gltD (Glutamate synthase, small subunit) in Pseudomonas putida

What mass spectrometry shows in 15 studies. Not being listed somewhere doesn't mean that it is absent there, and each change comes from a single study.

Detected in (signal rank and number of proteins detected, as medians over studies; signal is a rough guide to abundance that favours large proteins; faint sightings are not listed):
cultured cells — #340 of 2000 (14 studies, middle half 280 to 540)

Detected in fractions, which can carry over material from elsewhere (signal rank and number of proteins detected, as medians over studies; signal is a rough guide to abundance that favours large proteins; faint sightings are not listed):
cultured cells, membranes — #720 of 2400 (1 study)

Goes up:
Pseudomonas putida KT2440 strain HGL0640 cultured in M9 glucose medium | isoprenol vs no isoprenol | 1.6x (n=3)
Pseudomonas putida KT2440 engineered strains for isoprenol production | CRISPRi array targeting PP_0368, PP_0528, PP_0751, PP_0815 vs control strain | 1.7x (n=3)

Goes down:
membrane-enriched fraction of cultured Pseudomonas putida BIRD-1 ΔaepXVW mutant cells | 2-aminoethylphosphonate as sole phosphorus source vs low phosphate | 2x (n=3)
engineered Pseudomonas putida KT2440 strain 2162 cells | gacA deletion vs parent strain | 2.1x (n=4)
Pseudomonas putida KT2440 wild-type strain cultures | acetate vs glucose as carbon source | 1.9x (n=3)
cells of engineered Pseudomonas putida KT2440 strains | evolved strain LSM1 vs parental strain JE3692, both in high sugar mixture medium | 1.6x (n=4)
Pseudomonas putida KT2440 engineered strain 2595 | 48 h vs 8 h in tubes | 1.7x (n=3)